## Caenorhabditis elegans exos-4.1 Putative exosome complex component RRP41

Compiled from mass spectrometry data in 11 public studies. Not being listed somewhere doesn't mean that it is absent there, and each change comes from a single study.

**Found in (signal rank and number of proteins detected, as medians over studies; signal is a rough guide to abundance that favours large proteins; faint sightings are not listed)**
• whole body [#2400 of 5100 (5 studies, 1400 to 2700)]
• whole animal [#2600 of 4700 (2 studies)]
• whole organism [#3000 of 5200 (2 studies, 2600 to 3300)]
• young adult [#3000 of 4900 (1 study)]
• L4 larva [#3700 of 6000 (1 study)]

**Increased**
• ncl-1 RNAi vs control RNAi at adult day 6, in whole adult Caenorhabditis elegans worms fed E. coli HT115: 1.9× (n=5)

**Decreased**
• day 5 vs day 1 of adulthood, wild type, in whole adult C. elegans worms: 1.9× (n=4)
• day 15 vs day 1 of adulthood, wild type, in whole adult C. elegans worms: 5.8× (n=4)